# Aedes aegypti Aspartate aminotransferase (mAAT) [Q5K6H3]

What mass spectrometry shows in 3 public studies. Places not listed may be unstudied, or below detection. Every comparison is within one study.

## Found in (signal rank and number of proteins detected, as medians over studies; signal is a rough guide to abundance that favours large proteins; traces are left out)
- embryo (Aedes aegypti with Wolbachia pipientis)  rank 71 of 1000 (1 study)
- midgut  rank 120 of 2900 (1 study)
- testis (Aedes aegypti with Wolbachia pipientis)  rank 120 of 2400 (1 study)
- Aag-2 cells  rank 420 of 1400 (1 study)
- Aag-2 cells (Aedes aegypti with Chikungunya virus)  rank 420 of 1300 (1 study)